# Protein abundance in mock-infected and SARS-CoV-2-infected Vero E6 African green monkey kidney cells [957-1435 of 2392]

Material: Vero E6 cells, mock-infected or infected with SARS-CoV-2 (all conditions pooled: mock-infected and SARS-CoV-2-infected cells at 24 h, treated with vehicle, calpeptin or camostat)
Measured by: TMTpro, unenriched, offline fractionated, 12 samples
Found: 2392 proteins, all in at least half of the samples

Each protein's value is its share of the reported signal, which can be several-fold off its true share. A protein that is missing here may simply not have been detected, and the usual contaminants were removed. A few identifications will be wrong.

Death inducer-obliterator 1 (DIDO1): 200 ppm; Integrin linked kinase (ILK): 200 ppm; Rac GTPase activating protein 1 (RACGAP1): 200 ppm; ADP ribosylation factor 4 (ARF4): 200 ppm; Prefoldin subunit 2 (PFDN2): 200 ppm; Adenosine deaminase RNA specific (ADAR): 200 ppm; ATP-dependent RNA helicase DDX54 (DDX54): 200 ppm; Zinc finger protein 638 (ZNF638): 200 ppm; GDP-mannose pyrophosphorylase A (GMPPA): 200 ppm; Coatomer protein complex subunit beta 2 (COPB2): 200 ppm; Poly(U) binding splicing factor 60 (PUF60): 200 ppm; Far upstream element binding protein 3 (FUBP3): 200 ppm; Cadherin 2 (CDH2): 200 ppm; Peptidylprolyl isomerase (FKBP2): 200 ppm; Mitochondrial assembly of ribosomal large subunit 1 (MALSU1): 200 ppm; Oxidative stress responsive kinase 1 (OXSR1): 200 ppm; Tensin 3 (TNS3): 200 ppm; Nucleoporin 58 (NUP58): 200 ppm.
Protein transport protein SEC23 (SEC23A): 200 ppm; SPC25 component of NDC80 kinetochore complex (SPC25): 200 ppm; Mitochondrial ribosomal protein S18A (MRPS18A): 200 ppm; Pyruvate dehydrogenase E1 component subunit alpha (PDHA2): 200 ppm; Nardilysin convertase (NRDC): 200 ppm; Rho GTPase activating protein 12 (ARHGAP12): 200 ppm; Cadherin 17 (CDH17): 200 ppm; Protein tyrosine phosphatase non-receptor type 23 (PTPN23): 200 ppm; Chromatin assembly factor 1 subunit A (CHAF1A): 200 ppm; Ribosomal protein S5 (RPS5): 190 ppm; Nuclear export mediator factor (NEMF): 190 ppm; V-type proton ATPase subunit H (ATP6V1H): 190 ppm; Protein tyrosine kinase 7 (inactive) (PTK7): 190 ppm; GTPase activating protein and VPS9 domains 1 (GAPVD1): 190 ppm; Mitochondrial ribosomal protein L55 (MRPL55): 190 ppm; Argininosuccinate lyase (ASL): 190 ppm; Niban apoptosis regulator 1 (NIBAN1): 190 ppm; Actin related protein 1A (ACTR1A): 190 ppm.
AP complex subunit beta (AP2B1): 190 ppm; RNA 3-terminal phosphate cyclase (RTCA): 190 ppm; AHNAK nucleoprotein (AHNAK): 190 ppm; Serine/threonine-protein phosphatase (PPP1CB): 190 ppm; Immunoglobulin binding protein 1 (IGBP1): 190 ppm; Actin related protein 3 (ACTR3): 190 ppm; E3 ubiquitin-protein ligase CBL (CBL): 190 ppm; Uncharacterized protein (MTHFD2): 190 ppm; SS nuclear autoantigen 1 (SSNA1): 190 ppm; Mitochondrial ribosomal protein L11 (MRPL11): 190 ppm; Lactoylglutathione lyase (GLO1): 190 ppm; Nucleoporin 188 (NUP188): 190 ppm; Sin3A associated protein 18 (SAP18): 190 ppm; Caspase 3 (CASP3): 190 ppm; Serine/threonine-protein phosphatase 2A 55 kDa regulatory subunit B (PPP2R2A): 190 ppm; pre-rRNA processing protein FTSJ3 (FTSJ3): 190 ppm; WW domain binding protein 11 (WBP11): 190 ppm; Uncharacterized protein (RAP1B): 190 ppm.
Tripartite motif containing 26 (TRIM26): 190 ppm; Craniofacial development protein 1 (CFDP1): 190 ppm; Coiled-coil_56 domain-containing protein (A0A0D9S9W1): 190 ppm; LLP homolog, long-term synaptic facilitation factor (LLPH): 190 ppm; Small nuclear ribonucleoprotein Sm D2 (SNRPD2): 190 ppm; Aspartyl-tRNA synthetase (DARS): 190 ppm; AMP-binding domain-containing protein (A0A0D9RM87): 190 ppm; Ribosomal_L16 domain-containing protein (A0A0D9SAV7): 190 ppm; NADH dehydrogenase [ubiquinone] flavoprotein 1, mitochondrial (NDUFV1): 190 ppm; DIS3 homolog, exosome endoribonuclease and 3-5 exoribonuclease (DIS3): 190 ppm; PC4 and SFRS1 interacting protein 1 (PSIP1): 190 ppm; Peptidyl-tRNA hydrolase 1 homolog (PTRH1): 190 ppm; Farnesyl pyrophosphate synthase (A0A0D9S574): 180 ppm; MFS domain-containing protein (A0A0D9RBL4): 180 ppm; Deoxythymidylate kinase (DTYMK): 180 ppm; Heterogeneous nuclear ribonucleoprotein H3 (HNRNPH3): 180 ppm; DNA (cytosine-5)-methyltransferase (DNMT1): 180 ppm; ER membrane protein complex subunit 7 (EMC7): 180 ppm.
Kinesin family member 4B (KIF4B): 180 ppm; MHC class IA antigen (Chsa-A): 180 ppm; NADH:ubiquinone oxidoreductase core subunit S8 (NDUFS8): 180 ppm; Mov10 RISC complex RNA helicase (MOV10): 180 ppm; Epidermal growth factor receptor pathway substrate 15 (EPS15): 180 ppm; Chromatin target of PRMT1 (CHTOP): 180 ppm; Pleckstrin homology like domain family B member 1 (PHLDB1): 180 ppm; Protein kinase domain-containing protein (A0A0D9R302): 180 ppm; Ubiquitin family domain containing 1 (UBFD1): 180 ppm; Transportin 1 (TNPO1): 180 ppm; Stromal antigen 2 (STAG2): 180 ppm; STE20 like kinase (SLK): 180 ppm; BCL2 associated transcription factor 1 (BCLAF1): 180 ppm; Neudesin neurotrophic factor (NENF): 180 ppm; Zinc finger protein 207 (ZNF207): 180 ppm; Splicing factor 3a subunit 2 (SF3A2): 180 ppm; Glucosidase alpha, acid (GAA): 180 ppm; NOP2/Sun RNA methyltransferase 2 (NSUN2): 180 ppm.
DEAD-box helicase 6 (DDX6): 180 ppm; Pleckstrin homology like domain family B member 2 (PHLDB2): 180 ppm; Epidermal growth factor receptor pathway substrate 8 (EPS8): 180 ppm; Protein kinase cAMP-activated catalytic subunit alpha (PRKACA): 170 ppm; Cleavage and polyadenylation specific factor 6 (CPSF6): 170 ppm; Elongator complex protein 1 (ELP1): 170 ppm; Heat shock protein family A (Hsp70) member 4 like (HSPA4L): 170 ppm; Ubiquitin-protein ligase E3A (UBE3A): 170 ppm; Fragile X mental retardation 1 (FMR1): 170 ppm; Pyrroline-5-carboxylate reductase (PYCR3): 170 ppm; Cell division cycle 5 like (CDC5L): 170 ppm; Alpha kinase 2 (ALPK2): 170 ppm; 3-hydroxyisobutyrate dehydrogenase (HIBADH): 170 ppm; Ferritin (A0A0D9R2D3): 170 ppm; F-box protein 7 (FBXO7): 170 ppm; ATPase family AAA domain containing 3A (ATAD3A): 170 ppm; Nucleolar complex protein 3 homolog (NOC3L): 170 ppm; Peptidyl-prolyl cis-trans isomerase (PPIH): 170 ppm.
RNA-splicing ligase RtcB homolog (RTCB): 170 ppm; STT3 oligosaccharyltransferase complex catalytic subunit A (STT3A): 170 ppm; Y-box binding protein 1 (YBX1): 170 ppm; PRA1 family protein (ARL6IP5): 170 ppm; Proteasome subunit alpha type (A0A0D9QXF7): 170 ppm; Erythrocyte membrane protein band 4.1 like 2 (EPB41L2): 170 ppm; Transformer 2 beta homolog (TRA2B): 170 ppm; DEAD-box helicase 3 Y-linked (DDX3Y): 170 ppm; Rho GTPase activating protein 1 (ARHGAP1): 170 ppm; DnaJ homolog subfamily A member 2 (A0A0D9QZR7): 170 ppm; UPF1 RNA helicase and ATPase (UPF1): 170 ppm; ENAH actin regulator (ENAH): 170 ppm; Acyl-CoA binding domain containing 3 (ACBD3): 170 ppm; Enolase-phosphatase E1 (ENOPH1): 170 ppm; Isoleucyl-tRNA synthetase 2, mitochondrial (IARS2): 170 ppm; Septin 8 (SEPTIN8): 170 ppm; SWI/SNF related, matrix associated, actin dependent regulator of chromatin, subfamily a, member 1 (SMARCA1): 170 ppm; Ribonucleic acid export 1 (RAE1): 170 ppm.
Histone cluster 1 H1 family member a (HIST1H1A): 170 ppm; PDS5 cohesin associated factor A (PDS5A): 170 ppm; MICOS complex subunit MIC13 (MICOS13): 170 ppm; DEAH-box helicase 15 (DHX15): 170 ppm; Myelin expression factor 2 (MYEF2): 170 ppm; Proteasome activator subunit 4 (PSME4): 170 ppm; Protein kinase domain-containing protein (A0A0D9S9G5): 170 ppm; Nucleolar protein 11 (NOL11): 170 ppm; Myotrophin (MTPN): 170 ppm; Heat shock protein family A (Hsp70) member 14 (HSPA14): 170 ppm; Nucleoporin 88 (NUP88): 170 ppm; UBX domain protein 1 (UBXN1): 160 ppm; WD repeat-containing protein 55 (WDR55): 160 ppm; Bleomycin hydrolase (BLMH): 160 ppm; Lectin, mannose binding 2 (LMAN2): 160 ppm; ElaC ribonuclease Z 2 (ELAC2): 160 ppm; Stromal interaction molecule 1 (STIM1): 160 ppm; Mitochondrial ribosomal protein L58 (MRPL58): 160 ppm.
DNA polymerase epsilon 3, accessory subunit (POLE3): 160 ppm; DCN1-like protein (DCUN1D5): 160 ppm; Tumor protein p53 binding protein 1 (TP53BP1): 160 ppm; Actin-related protein 2/3 complex subunit 5 (ARPC5L): 160 ppm; SAM and HD domain containing deoxynucleoside triphosphate triphosphohydrolase 1 (SAMHD1): 160 ppm; Nuclear RNA export factor 1 (NXF1): 160 ppm; Dihydropyrimidinase like 4 (DPYSL4): 160 ppm; Tyrosine--tRNA ligase (YARS2): 160 ppm; WD40 repeat-containing protein SMU1 (A0A0D9SE10): 160 ppm; Nuclear factor kappa B subunit 1 (NFKB1): 160 ppm; Transmembrane 9 superfamily member (TM9SF3): 160 ppm; Oxysterol-binding protein (OSBPL11): 160 ppm; Alpha_adaptinC2 domain-containing protein (AP2A1): 160 ppm; Cadherin 6 (CDH6): 160 ppm; Cathepsin D (CTSD): 160 ppm; Gem nuclear organelle associated protein 5 (GEMIN5): 160 ppm; Myosin light chain 1 (MYL1): 160 ppm; GTP:AMP phosphotransferase AK3, mitochondrial (AK3): 160 ppm.
Phosphatidylinositol transfer protein beta (PITPNB): 160 ppm; NPL4 homolog, ubiquitin recognition factor (NPLOC4): 160 ppm; Ribosomal protein lateral stalk subunit P2 (RPLP2): 160 ppm; Suv3 like RNA helicase (SUPV3L1): 160 ppm; Abl interactor 1 (ABI1): 160 ppm; Nascent polypeptide-associated complex subunit alpha-like UBA domain-containing protein (A0A0D9RAW2): 160 ppm; Glutamate-cysteine ligase modifier subunit (GCLM): 160 ppm; Cleavage and polyadenylation specificity factor subunit 2 (CPSF2): 160 ppm; Transmembrane 9 superfamily member (TM9SF4): 160 ppm; C-terminal-binding protein 2 (CTBP2): 160 ppm; Arginine and glutamate rich 1 (ARGLU1): 160 ppm; Carbonic anhydrase 2 (CA2): 160 ppm; Cell division cycle and apoptosis regulator 1 (CCAR1): 160 ppm; Spermidine synthase (SRM): 160 ppm; Nucleoporin 205 (NUP205): 160 ppm; Mitochondrial transcription rescue factor 1 (MTRES1): 160 ppm; BCAS2 pre-mRNA processing factor (BCAS2): 160 ppm; USO1 vesicle transport factor (USO1): 160 ppm.
Serine and arginine rich splicing factor 5 (SRSF5): 160 ppm; Nucleoredoxin (NXN): 160 ppm; Phosphoglycerate mutase (BPGM): 160 ppm; DEAD-box helicase 56 (DDX56): 160 ppm; Cytochrome c1 (CYC1): 160 ppm; Ubiquitin like domain containing CTD phosphatase 1 (UBLCP1): 160 ppm; TMEM189-UBE2V1 readthrough (TMEM189-UBE2V1): 160 ppm; NOP14 nucleolar protein (NOP14): 160 ppm; CD2 associated protein (CD2AP): 150 ppm; RAB6A, member RAS oncogene family (RAB6A): 150 ppm; Calpain 2 (CAPN2): 150 ppm; Pentatricopeptide repeat domain 3 (PTCD3): 150 ppm; Mitochondrial ribosomal protein L39 (MRPL39): 150 ppm; Ribosomal protein S23 (RPS23): 150 ppm; Density-regulated protein (DENR): 150 ppm; Proteasome subunit beta (PSMB4): 150 ppm; Transcription factor CP2 (TFCP2): 150 ppm; Myosin VI (MYO6): 150 ppm.
Acyl-CoA thioesterase 7 (ACOT7): 150 ppm; Activity dependent neuroprotector homeobox (ADNP): 150 ppm; Cyclin dependent kinase 6 (CDK6): 150 ppm; Sorting nexin (SNX5): 150 ppm; Septin 11 (SEPTIN11): 150 ppm; General transcription factor IIE subunit 1 (GTF2E1): 150 ppm; LRRcap domain-containing protein (A0A0D9R0K9): 150 ppm; Acyl-coenzyme A oxidase (ACOX1): 150 ppm; Elongation factor 1-alpha (EEF1A2): 150 ppm; N(alpha)-acetyltransferase 30, NatC catalytic subunit (NAA30): 150 ppm; FERM, ARH/RhoGEF and pleckstrin domain protein 1 (FARP1): 150 ppm; Actin like 6A (ACTL6A): 150 ppm; Coiled-coil domain containing 47 (CCDC47): 150 ppm; O-GlcNAcase (OGA): 150 ppm; Ubiquinol-cytochrome c reductase complex III subunit VII (UQCRQ): 150 ppm; COP9 signalosome subunit 3 (COPS3): 150 ppm; ATP binding cassette subfamily D member 3 (ABCD3): 150 ppm; Endoplasmic reticulum-golgi intermediate compartment 1 (ERGIC1): 150 ppm.
Crystallin zeta (CRYZ): 150 ppm; Vacuolar protein sorting-associated protein 35 (VPS35): 150 ppm; RNA transcription, translation and transport factor (RTRAF): 150 ppm; X-prolyl aminopeptidase 1 (XPNPEP1): 150 ppm; Coiled-coil domain containing 134 (CCDC134): 150 ppm; Nuclear pore complex protein (NUP107): 150 ppm; Mitotic arrest deficient 1 like 1 (MAD1L1): 150 ppm; LDL receptor related protein associated protein 1 (LRPAP1): 150 ppm; RAB11 family interacting protein 1 (RAB11FIP1): 150 ppm; Ubiquitin like modifier activating enzyme 6 (UBA6): 150 ppm; ADP-ribosylhydrolase like 2 (ADPRHL2): 150 ppm; HBS1 like translational GTPase (HBS1L): 150 ppm; Multiple coagulation factor deficiency 2 (MCFD2): 150 ppm; Golgi SNAP receptor complex member 2 (GOSR2): 150 ppm; DExH-box helicase 30 (DHX30): 150 ppm; Telomerase RNA component interacting RNase (TRIR): 150 ppm; Serine palmitoyltransferase long chain base subunit 2 (SPTLC2): 150 ppm; BCL10 immune signaling adaptor (BCL10): 150 ppm.
Tropomodulin 3 (TMOD3): 150 ppm; PALM2-AKAP2 fusion (PALM2-AKAP2): 150 ppm; Tripartite motif containing 25 (TRIM25): 150 ppm; Stomatin (STOM): 150 ppm; Proteasome subunit beta (PSMB7): 150 ppm; PDZ and LIM domain 1 (PDLIM1): 150 ppm; Mitogen-activated protein kinase kinase 2 (MAP2K2): 150 ppm; AFG3 like matrix AAA peptidase subunit 2 (AFG3L2): 150 ppm; ER lipid raft associated 2 (ERLIN2): 150 ppm; Ribosomal RNA-processing protein 8 (RRP8): 150 ppm; CCAAT enhancer binding protein zeta (CEBPZ): 150 ppm; Large ribosomal subunit protein bL19m (A0A0D9SEF4): 150 ppm; La ribonucleoprotein domain family member 7 (LARP7): 150 ppm; Ragulator complex protein LAMTOR3 (A0A0D9SAH8): 140 ppm; Tubulin folding cofactor B (TBCB): 140 ppm; Actin related protein 1B (ACTR1B): 140 ppm; Dihydrofolate reductase (DHFR): 140 ppm; Nuclear FMR1 interacting protein 2 (NUFIP2): 140 ppm.
Nuclear receptor coactivator 5 (NCOA5): 140 ppm; O-linked N-acetylglucosamine (GlcNAc) transferase (OGT): 140 ppm; Serine/threonine-protein kinase RIO3 (RIOK3): 140 ppm; DnaJ heat shock protein family (Hsp40) member C2 (DNAJC2): 140 ppm; Family with sequence similarity 50 member A (FAM50A): 140 ppm; Extended synaptotagmin 2 (ESYT2): 140 ppm; DExD-box helicase 52 (DDX52): 140 ppm; CDC42 binding protein kinase beta (CDC42BPB): 140 ppm; Pseudouridine synthase 1 (PUS1): 140 ppm; Reticulocalbin 2 (RCN2): 140 ppm; NSF attachment protein alpha (NAPA): 140 ppm; Translocon-associated protein subunit gamma (A0A0D9SB20): 140 ppm; Mitochondrial ribosomal protein L9 (MRPL9): 140 ppm; Negative elongation factor complex member A (NELFA): 140 ppm; N(alpha)-acetyltransferase 20, NatB catalytic subunit (NAA20): 140 ppm; Negative elongation factor complex member E (NELFE): 140 ppm; Neural cell adhesion molecule 1 (NCAM1): 140 ppm; SGT1 homolog, MIS12 kinetochore complex assembly cochaperone (SUGT1): 140 ppm.
Alkylglycerone-phosphate synthase (AGPS): 140 ppm; Importin 7 (IPO7): 140 ppm; Heterogeneous nuclear ribonucleoprotein U like 1 (HNRNPUL1): 140 ppm; Eukaryotic translation initiation factor 3 subunit M (EIF3M): 140 ppm; NADP-retinol dehydrogenase (RDH11): 140 ppm; Thioredoxin related transmembrane protein 3 (TMX3): 140 ppm; UTP--glucose-1-phosphate uridylyltransferase (UGP2): 140 ppm; Eukaryotic translation initiation factor 4E binding protein 1 (A0A0D9RSJ9): 140 ppm; Clustered mitochondria protein homolog (CLUH): 140 ppm; Sp3 transcription factor (SP3): 140 ppm; Mitochondrial ribosomal protein S27 (MRPS27): 140 ppm; Mitochondrial import receptor subunit TOM22 homolog (TOMM22): 140 ppm; Thioesterase superfamily member 4 (THEM4): 140 ppm; Calcium/calmodulin dependent protein kinase I (CAMK1): 140 ppm; Transmembrane protein 205 (TMEM205): 140 ppm; Metastasis associated 1 family member 2 (MTA2): 140 ppm; AP complex subunit beta (AP1B1): 140 ppm; Musashi RNA binding protein 2 (MSI2): 140 ppm.
Methionyl-tRNA synthetase (MARS): 140 ppm; vesicle-fusing ATPase (VPS4A): 140 ppm; Chloride nucleotide-sensitive channel 1A (CLNS1A): 140 ppm; Glutathione-disulfide reductase (GSR): 140 ppm; Zinc finger CCCH-type containing 4 (ZC3H4): 140 ppm; Biliverdin reductase A (BLVRA): 140 ppm; Mitochondrial ribosomal protein L15 (MRPL15): 140 ppm; Interferon gamma inducible protein 16 (IFI16): 140 ppm; Splicing factor 3a subunit 3 (SF3A3): 140 ppm; Importin 5 (IPO5): 140 ppm; Palmitoyltransferase (ZDHHC5): 130 ppm; Kinetochore associated 1 (KNTC1): 130 ppm; Frataxin (FXN): 130 ppm; COP9 signalosome subunit 5 (COPS5): 130 ppm; Heat shock protein family A (Hsp70) member 2 (HSPA2): 130 ppm; DExD-box helicase 39B (DDX39B): 130 ppm; UTP14A small subunit processome component (UTP14A): 130 ppm; Scavenger receptor class B member 2 (SCARB2): 130 ppm.
DnaJ heat shock protein family (Hsp40) member C3 (DNAJC3): 130 ppm; Histone deacetylase 1 (A0A0D9S7X1): 130 ppm; RNA binding motif protein 17 (RBM17): 130 ppm; Ribosomal RNA processing 15 homolog (RRP15): 130 ppm; ATP binding cassette subfamily B member 8 (ABCB8): 130 ppm; Eukaryotic translation initiation factor 2 subunit beta (EIF2S2): 130 ppm; SH3 and PX domains 2B (SH3PXD2B): 130 ppm; Mitochondrial ribosomal protein L41 (MRPL41): 130 ppm; Profilin (A0A0D9RGK7): 130 ppm; GrpE protein homolog (GRPEL1): 130 ppm; Beta-glucuronidase (A0A0D9S0B5): 130 ppm; Voltage dependent anion channel 3 (VDAC3): 130 ppm; MAP7 domain containing 1 (MAP7D1): 130 ppm; Fumarylacetoacetate hydrolase domain containing 1 (FAHD1): 130 ppm; Proliferating cell nuclear antigen (PCNA): 130 ppm; Methylenetetrahydrofolate dehydrogenase (NADP+ dependent) 1 like (MTHFD1L): 130 ppm; Aminotran_5 domain-containing protein (NFS1): 130 ppm; Cysteine and glycine rich protein 1 (CSRP1): 130 ppm.
Serpin family B member 6 (SERPINB6): 130 ppm; Eukaryotic translation initiation factor 3 subunit E (EIF3E): 130 ppm; Protein lin-7 homolog (LIN7C): 130 ppm; IST1 factor associated with ESCRT-III (IST1): 130 ppm; EWS RNA binding protein 1 (EWSR1): 130 ppm; Peroxiredoxin 4 (PRDX4): 130 ppm; Multifunctional fusion protein (ALDH4A1): 130 ppm; Exosome component 10 (EXOSC10): 130 ppm; RNA binding motif protein 25 (RBM25): 130 ppm; Chromodomain helicase DNA binding protein 1 (CHD1): 130 ppm; Nucleoporin 54 (NUP54): 130 ppm; Kinesin light chain 1 (KLC1): 130 ppm; Helicase like transcription factor (HLTF): 130 ppm; NADH dehydrogenase [ubiquinone] 1 alpha subcomplex subunit 12 (NDUFA12): 130 ppm; Protein phosphatase 6 regulatory subunit 3 (PPP6R3): 130 ppm; WASH complex subunit 4 (WASHC4): 130 ppm; Acetyl-CoA acyltransferase 1 (ACAA1): 130 ppm; NudC domain containing 1 (NUDCD1): 130 ppm.
Nuclear cap binding subunit 3 (NCBP3): 130 ppm; PIH1 domain containing 1 (PIH1D1): 130 ppm; Poly(rC) binding protein 1 (PCBP1): 130 ppm; Surfeit 4 (SURF4): 130 ppm; Nucleoporin 155 (NUP155): 130 ppm; OCIA domain containing 2 (OCIAD2): 130 ppm; Ribosome biogenesis protein BOP1 (BOP1): 130 ppm; Erythrocyte membrane protein band 4.1 like 3 (EPB41L3): 130 ppm; SEC63 homolog, protein translocation regulator (SEC63): 130 ppm; Condensin complex subunit 2 (NCAPH): 130 ppm; TATA-box binding protein associated factor 15 (TAF15): 130 ppm; Trans-2,3-enoyl-CoA reductase (TECR): 130 ppm; Vesicle associated membrane protein 3 (VAMP3): 130 ppm; Cullin 5 (CUL5): 130 ppm; Four and a half LIM domains 2 (FHL2): 130 ppm; Inositol-3-phosphate synthase 1 (ISYNA1): 130 ppm; Integrin subunit alpha 2 (ITGA2): 130 ppm; Nuclear cap binding protein subunit 1 (NCBP1): 130 ppm.
Structural maintenance of chromosomes 1A (SMC1A): 130 ppm; OTU deubiquitinase with linear linkage specificity (OTULIN): 130 ppm; Aldo_ket_red domain-containing protein (A0A0D9RN97): 130 ppm; NudC domain containing 3 (NUDCD3): 120 ppm; Peptidyl-prolyl cis-trans isomerase (PPIL3): 120 ppm; Methyl-CpG binding domain protein 2 (MBD2): 120 ppm; AP-1 complex subunit gamma (AP1G1): 120 ppm; Pumilio RNA binding family member 3 (PUM3): 120 ppm; Deoxyuridine triphosphatase (DUT): 120 ppm; UBX domain protein 4 (UBXN4): 120 ppm; NADH dehydrogenase [ubiquinone] 1 alpha subcomplex subunit 6 (NDUFA6): 120 ppm; Ribosome biogenesis protein NOP53 (NOP53): 120 ppm; Ras suppressor protein 1 (RSU1): 120 ppm; Phosphohistidine phosphatase 1 (PHPT1): 120 ppm; Aspartyl-tRNA synthetase 2, mitochondrial (DARS2): 120 ppm; Epoxide hydrolase (EPHX1): 120 ppm; Microtubule associated monooxygenase, calponin and LIM domain containing 3 (MICAL3): 120 ppm; Solute carrier family 4 member 1 adaptor protein (SLC4A1AP): 120 ppm.
DnaJ heat shock protein family (Hsp40) member C13 (DNAJC13): 120 ppm; X-prolyl aminopeptidase 3 (XPNPEP3): 120 ppm; WD repeat domain 3 (WDR3): 120 ppm; ArfGAP with RhoGAP domain, ankyrin repeat and PH domain 1 (ARAP1): 120 ppm; Peptidase D (PEPD): 120 ppm; Target of myb1 membrane trafficking protein (TOM1): 120 ppm; Crystallin beta-gamma domain containing 1 (CRYBG1): 120 ppm; Solute carrier family 25 member 12 (SLC25A12): 120 ppm; ATPase family AAA domain containing 2 (ATAD2): 120 ppm; Periphilin 1 (PPHLN1): 120 ppm; Diacylglycerol kinase (DGKA): 120 ppm; Doublecortin domain-containing protein (A0A0D9RZ64): 120 ppm; Testin LIM domain protein (TES): 120 ppm; Polyglutamine binding protein 1 (PQBP1): 120 ppm; RNA binding motif protein 12B (RBM12B): 120 ppm; Tr-type G domain-containing protein (A0A0D9SD63): 120 ppm; Importin subunit alpha (KPNA1): 120 ppm; Thyroid hormone receptor interactor 12 (TRIP12): 120 ppm.
Glucosamine-6-phosphate isomerase (GNPDA1): 120 ppm; Leucine rich repeat containing 47 (LRRC47): 120 ppm; Methionine adenosyltransferase 2 subunit beta (MAT2B): 120 ppm; Chromosome alignment maintaining phosphoprotein 1 (CHAMP1): 120 ppm; Gem nuclear organelle associated protein 4 (GEMIN4): 120 ppm; Hydroxysteroid 17-beta dehydrogenase 4 (HSD17B4): 120 ppm; AA_TRNA_LIGASE_II_ALA domain-containing protein (AARSD1): 120 ppm; PAT1 homolog 1, processing body mRNA decay factor (PATL1): 120 ppm; Alanyl-tRNA synthetase 2, mitochondrial (AARS2): 120 ppm; DEAH-box helicase 38 (DHX38): 120 ppm; Proteasome subunit beta (PSMB5): 120 ppm; Mannose-6-phosphate receptor, cation dependent (M6PR): 120 ppm; RAP2C, member of RAS oncogene family (RAP2C): 120 ppm; Ribosome binding protein 1 (RRBP1): 120 ppm; Ethylmalonyl-CoA decarboxylase 1 (ECHDC1): 120 ppm; RNA binding protein fox-1 homolog 1 (RBFOX1): 120 ppm; Nuclear pore complex protein Nup85 (NUP85): 120 ppm; Pre-mRNA processing factor 4B (PRPF4B): 120 ppm.
Probable tRNA N6-adenosine threonylcarbamoyltransferase (OSGEP): 120 ppm; Dyskerin pseudouridine synthase 1 (DKC1): 120 ppm; SRP receptor subunit alpha (SRPRA): 120 ppm; KRR1 small subunit processome component (KRR1): 120 ppm; Multifunctional methyltransferase subunit TRM112-like protein (A0A0D9R4B8): 120 ppm; Inositol 1,4,5-trisphosphate receptor type 3 (ITPR3): 120 ppm; YY1 transcription factor (YY1): 120 ppm; Microtubule associated protein 1S (MAP1S): 120 ppm; RAS like proto-oncogene B (RALB): 120 ppm; Translocase of outer mitochondrial membrane 40 (TOMM40): 110 ppm; Mitochondrial ribosomal protein S11 (MRPS11): 110 ppm; Inositol-1-monophosphatase (IMPA1): 110 ppm; SET and MYND domain containing 4 (SMYD4): 110 ppm; RAD23 homolog A, nucleotide excision repair protein (RAD23A): 110 ppm; Nucleolar complex associated 4 homolog (NOC4L): 110 ppm; V-type proton ATPase subunit (ATP6V0D1): 110 ppm; Mitochondrial trans-2-enoyl-CoA reductase (MECR): 110 ppm; Transmembrane protein 177 (TMEM177): 110 ppm.
DnaJ heat shock protein family (Hsp40) member C11 (DNAJC11): 110 ppm; Procollagen-lysine,2-oxoglutarate 5-dioxygenase 2 (PLOD2): 110 ppm; Cyclin dependent kinase 2 (CDK2): 110 ppm; WD repeat domain 43 (WDR43): 110 ppm; Periodic tryptophan protein 2 homolog (PWP2): 110 ppm; Ubiquitin-like domain-containing protein (A0A0D9RDB5): 110 ppm; Exosome component 9 (EXOSC9): 110 ppm; Protein disulfide isomerase family A member 5 (PDIA5): 110 ppm; AP-2 complex subunit alpha (AP2A2): 110 ppm; Protein phosphatase methylesterase 1 (PPME1): 110 ppm; Par-3 family cell polarity regulator (PARD3): 110 ppm; Charged multivesicular body protein 2A (CHMP2A): 110 ppm; Purine nucleoside phosphorylase (PNP): 110 ppm; Enoyl-CoA hydratase 1 (ECH1): 110 ppm; Proteasome 26S subunit, non-ATPase 8 (PSMD8): 110 ppm; EPH receptor A2 (EPHA2): 110 ppm; Glutathione synthetase (GSS): 110 ppm; Zinc finger CCHC-type and RNA binding motif containing 1 (ZCRB1): 110 ppm.
Mitochondrial ribosomal protein L51 (MRPL51): 110 ppm; Septin 7 (SEPTIN7): 110 ppm; Aldedh domain-containing protein (ALDH2): 110 ppm; G protein subunit beta 1 (GNB1): 110 ppm; Tubulin gamma chain (TUBG1): 110 ppm; Dicarbonyl and L-xylulose reductase (DCXR): 110 ppm; GTP binding protein 1 (GTPBP1): 110 ppm; G3BP stress granule assembly factor 1 (G3BP1): 110 ppm; NADH dehydrogenase [ubiquinone] 1 subunit C2 (NDUFC2): 110 ppm; Secernin 3 (SCRN3): 110 ppm; NADH:ubiquinone oxidoreductase subunit B9 (NDUFB9): 110 ppm; Bromodomain adjacent to zinc finger domain 1B (BAZ1B): 110 ppm; NADH:ubiquinone oxidoreductase subunit A9 (NDUFA9): 110 ppm; Elongation factor like GTPase 1 (EFL1): 110 ppm; 2-hydroxyacyl-CoA lyase 1 (HACL1): 110 ppm; Ankyrin repeat and LEM domain containing 2 (ANKLE2): 110 ppm; Succinate dehydrogenase [ubiquinone] iron-sulfur subunit, mitochondrial (SDHB): 110 ppm; Heme binding protein 2 (HEBP2): 110 ppm.
RNA polymerase I and III subunit C (POLR1C): 110 ppm; Acyl-CoA dehydrogenase very long chain (ACADVL): 110 ppm; Mannosyl-oligosaccharide glucosidase (MOGS): 110 ppm; Torsin 1A interacting protein 1 (TOR1AIP1): 110 ppm; Small ribosomal subunit protein bS16m (A0A0D9SCA3): 110 ppm; Elongin A (ELOA): 110 ppm; Mediator of DNA damage checkpoint 1 (MDC1): 110 ppm; Asparaginase and isoaspartyl peptidase 1 (ASRGL1): 110 ppm; Kinesin family member 11 (KIF11): 110 ppm; Stromal cell derived factor 2 like 1 (SDF2L1): 110 ppm; Dihydrolipoamide acetyltransferase component of pyruvate dehydrogenase complex (DBT): 110 ppm.